Title: Mus musculus H-2 class I histocompatibility antigen, Q9 alpha chain (H2-Q9)

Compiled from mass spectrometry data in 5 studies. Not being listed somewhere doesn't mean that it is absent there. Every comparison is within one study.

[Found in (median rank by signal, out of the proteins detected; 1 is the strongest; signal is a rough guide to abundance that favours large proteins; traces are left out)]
* γδT17 cells	no. 840 of 6100 (1 study)
* gonadal adipose tissue	no. 1100 of 6400 (1 study)
* subcutaneous white adipose tissue	no. 1100 of 6100 (1 study)
* colon	no. 3400 of 7500 (1 study)
* large intestine	no. 4700 of 7300 (1 study)

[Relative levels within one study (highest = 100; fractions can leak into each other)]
* spleen 100, subcutaneous white adipose tissue 93, bone marrow 91, gonadal adipose tissue 90, down to large intestine 14

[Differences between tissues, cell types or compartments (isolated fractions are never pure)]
* Mus musculus | brain capillary fraction vs whole brain lysate | 3.9× higher (n=4)
* Mus musculus | cTECs vs mTECs | 1.5× lower (n=3)